PF3D7_0406400, hydroxyacylglutathione hydrolase, Plasmodium falciparum

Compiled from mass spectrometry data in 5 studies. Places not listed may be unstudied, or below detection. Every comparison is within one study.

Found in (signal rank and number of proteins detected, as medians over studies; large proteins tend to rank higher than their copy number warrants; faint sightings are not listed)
• stage V gametocytes — #200 of 2300 (1 study)
• asexual blood stage (Plasmodium falciparum with Homo sapiens) — #490 of 5900 (1 study)
• cultured cells — #680 of 3800 (2 studies, 580 to 780)
• cultured cells (Plasmodium falciparum with Homo sapiens) — #1200 of 2500 (1 study)
• gametocytes — #2300 of 4300 (1 study)